## Gallus gallus C19orf70 (MICOS complex subunit MIC13)

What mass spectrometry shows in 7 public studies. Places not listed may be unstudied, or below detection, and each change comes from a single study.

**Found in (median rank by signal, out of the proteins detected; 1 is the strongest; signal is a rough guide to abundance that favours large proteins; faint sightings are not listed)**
• liver | no. 860 of 5300 (1 study)
• brain | no. 1600 of 6300 (1 study)
• midbrain | no. 1900 of 5800 (1 study)
• chondrogenic micromass culture | no. 2200 of 5900 (1 study)
• DT40 cells | no. 2200 of 5100 (2 studies, 1800 to 2600)
• bursa of Fabricius (Gallus gallus with Reticuloendotheliosis virus) | no. 2300 of 5600 (1 study)

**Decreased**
• chondrogenic micromass cultures from chicken embryonic limb bud chondroprogenitor cells | day 15 vs day 1 of chondrogenic culture | 6x (n=3)
• chondrogenic micromass cultures from chicken embryonic limb bud chondroprogenitor cells | day 6 vs day 1 of chondrogenic culture | 4.7x (n=3)